Title: Salmo salar Prolyl endopeptidase (PPCE) [C0HBI8]

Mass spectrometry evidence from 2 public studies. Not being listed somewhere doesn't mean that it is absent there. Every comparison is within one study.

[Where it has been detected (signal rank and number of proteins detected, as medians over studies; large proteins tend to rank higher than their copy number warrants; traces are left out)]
  skin mucus: rank 480 of 860 (1 study)
  pituitary gland: rank 3900 of 9400 (1 study)
  medulla oblongata: rank 4900 of 9100 (1 study)
  telencephalon: rank 5600 of 9700 (1 study)
  optic tectum: rank 5500 of 9400 (1 study)
  cerebellum: rank 5900 of 9300 (1 study)